Title: Mus musculus Abcg8, ATP-binding cassette sub-family G member 8

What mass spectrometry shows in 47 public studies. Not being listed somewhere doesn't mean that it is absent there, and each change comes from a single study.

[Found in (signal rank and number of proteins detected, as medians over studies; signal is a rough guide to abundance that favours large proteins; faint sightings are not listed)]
* jejunum [#2800 of 7600 (2 studies, 2100 to 3600)]
* small intestine epithelium [#2500 of 4900 (1 study)]
* liver [#3200 of 6000 (31 studies, middle half 2500 to 4000)]
* ileum [#4000 of 6100 (1 study)]
* small intestine [#4300 of 6900 (1 study)]
* intestine [#4800 of 7600 (3 studies, 1600 to 5300)]
* hepatocytes [#4700 of 7100 (2 studies, 4500 to 4900)]

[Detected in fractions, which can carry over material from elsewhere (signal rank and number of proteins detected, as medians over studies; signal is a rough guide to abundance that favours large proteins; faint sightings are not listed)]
* intestine, integral membranes [#550 of 1900 (1 study)]

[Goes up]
* mini-gut organoids grown from mouse Lgr5+ intestinal stem cells in Matrigel | differentiated enterocyte-like state (Wnt inhibition with IWP-2) vs crypt-like state (Wnt stimulation with CHIR99021) | quantified only in differentiated (n=3)
* mini-gut organoids grown in Matrigel from mouse Lgr5+ intestinal stem cells | differentiated (Wnt inhibition, IWP-2) vs crypt-like (Wnt stimulation, CHIR99021) | quantified only in Differentiated (n=3)
* liver of mice | CDAHFD vs regular chow | 1.6× (n=6)
* liver of mice | 2% cholesterol vs none, both Coasy ASO on CDAHFD | 2.4× (n=6)
* liver tissue of adult male C57BL/6N mice on a high-fat diet vs liver tissue of adult male C57BL/6N mice on a chow diet | high-fat diet vs chow diet, both vehicle-treated | 2.3× (n=3)
* liver of mice | advanced NASH (fibrotic) vs normal | 2× (n=8)
* peptidisc membrane protein library from liver of mice | high-fat diet with ethanol in drinking water vs untreated | 4.1× (n=3)
* cytoplasmic fraction of livers from 3-month-old C57BL/6 mice | hepatocyte-specific Atg7 knockout vs control | 4.6×
* cytoplasmic fraction of livers from 3-month-old C57BL/6 mice | hepatocyte Atg7 knockout with p62 S351A vs control | 7.2×
* liver of mice | long-acting glucagon analogue vs vehicle, chow diet | 3.3× (n=4)
* small intestinal crypts of young mice | dietary restriction vs ad libitum feeding | 1.9× (n=4)

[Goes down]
* liver tissue of adult male C57BL/6N mice on a high-fat diet | IMT vs vehicle, both on a high-fat diet | 1.5× (n=3)
* livers of adult female mice after 24 h fasting | hepatocyte Tsc1 knockout vs wild type | 1.6× (n=4)
* livers of adult female mice after 24 h fasting | hepatocyte Tsc1 knockout with RagA GTP vs wild type | 2.3× (n=4)

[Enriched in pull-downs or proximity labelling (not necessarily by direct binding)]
* lysosome immunoprecipitates from liver of adult mice | LysoTag (L+) lysosome IP vs control (L-) IP | 36× (n=3)

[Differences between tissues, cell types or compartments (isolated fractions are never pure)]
* Mus musculus | villi vs crypts, both pair-fed | 2.6× higher (n=7)
* Mus musculus nuclear extract | kidney vs liver, ZT4 | quantified only in Liver ZT4 (n=3)
* Mus musculus nuclear extract | kidney vs liver, ZT7 | quantified only in Liver ZT7 (n=3)
* Mus musculus nuclear extract | kidney vs liver, ZT10 | quantified only in Liver ZT10 (n=3)
* Mus musculus nuclear extract | lung vs liver, ZT7 | quantified only in Liver ZT7 (n=3)
* Mus musculus nuclear extract | lung vs liver, ZT10 | quantified only in Liver ZT10 (n=3)